Polar metabolites in human HT29 colorectal cancer cells grown in medium only (positive-ion LC-MS)

HT29 is a human colorectal adenocarcinoma cell line. These cells were grown in DMEM/F12 with fetal bovine serum without bacteria, as the baseline for a study of how Streptococcus gallolyticus, a gut bacterium linked to colorectal cancer, alters colon cancer cell metabolism. Cell pellets were profiled for small polar metabolites by reversed-phase LC-MS in positive ion mode.

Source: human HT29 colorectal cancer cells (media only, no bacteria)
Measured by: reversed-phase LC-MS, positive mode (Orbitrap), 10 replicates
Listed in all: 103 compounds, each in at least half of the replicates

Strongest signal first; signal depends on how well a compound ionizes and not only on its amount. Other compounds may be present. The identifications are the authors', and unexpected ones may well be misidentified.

1. Phosphocholine
2. Arginine
3. Choline
4. Creatine
5. N-Methylaspartic acid or O-Acetylserine or Glutamic acid
6. Glycerophosphocholine
7. Glutamine
8. Spermidine
9. Leucine
10. Proline
11. Phenylalanine
12. Hexose
13. Isoleucine
14. Threonine or Homoserine
15. Serine
16. Aspartic acid
17. Tyrosine or 2-Hydroxyphenylalanine
18. Histidine
19. Methionine
20. Alanine or Sarcosine
21. Lysine
22. Tryptophan
23. Asparagine
24. Pyroglutamic acid
25. Phosphate
26. Nicotinamide
27. Glutathione disulfide
28. Pantothenic acid
29. N-Acetylneuraminic acid
30. Taurine
31. Methionine sulfoxide
32. Putrescine
33. Cysteine
34. CMP
35. Spermine
36. GABA or 2-Aminoisobutyric acid or 3-Aminoisobutyric acid
37. Phosphoethanolamine
38. Glycine
39. Glycylleucine
40. gamma-Butyrobetaine
41. Pyridoxamine
42. Uracil
43. CDP-choline
44. Methyl beta-D-galactoside
45. Citric acid
46. 4-Guanidinobutanoic acid
47. N-Acetylputrescine
48. Cytosine
49. CAR 5:0
50. CAR 4:0
51. Ribulose 5-phosphate
52. N6,N6,N6-Trimethyllysine
53. Disaccharide
54. Pyridoxine
55. Hexitol
56. Citrulline
57. Pyridoxal
58. Uridine
59. Ornithine
60. Hexose phosphate
61. N-Formylkynurenine
62. Leucylproline
63. Cysteinylglycine
64. Hippuric acid
65. Methylhistidine
66. D-Malic acid
67. N-Acetylhexosamine
68. Cytidine
69. Hypotaurine
70. Dihydroxyacetone phosphate
71. Isocytosine
72. Pentose
73. 5-Hydroxyindoleacetic acid
74. 5-Hydroxy-N-formylkynurenine
75. Cyclic ADP-ribose
76. 5-Aminolevulinic acid or 4-Hydroxyproline
77. N-Acetylaspartic acid
78. 5'-Deoxyadenosine
79. CAR 3:0
80. Glucaric acid
81. Kynurenine
82. N-Formyl-5-hydroxykynurenamine
83. Riboflavin
84. N-alpha-Acetyllysine
85. Aminoadipic acid or N-Methylglutamic acid
86. Nicotinamide mononucleotide
87. 3-Ureidopropionic acid
88. Anthranilic acid
89. Phe-Phe
90. Cystine
91. N-Acetylalanine or 3-Amino-5-hydroxybenzoic acid
92. N-Acetylglutamic acid
93. 5-Hydroxylysine
94. S-Carboxymethylcysteine
95. LPC 16:1
96. N-Acetylarginine
97. Cystathionine
98. 3'-CMP
99. Serotonin
100. Isocitric acid
101. 5-Hydroxytryptophan
102. 2-Hydroxyglutaric acid
103. Raffinose

Phosphocholine, choline and glycerophosphocholine rank among the strongest signals, reflecting the active choline phospholipid turnover typical of proliferating cancer cells. Creatine, spermidine and free amino acids such as arginine, glutamine and leucine also sit near the top. Signal intensity depends on how well each compound ionizes, so ranks are only a rough guide to amounts.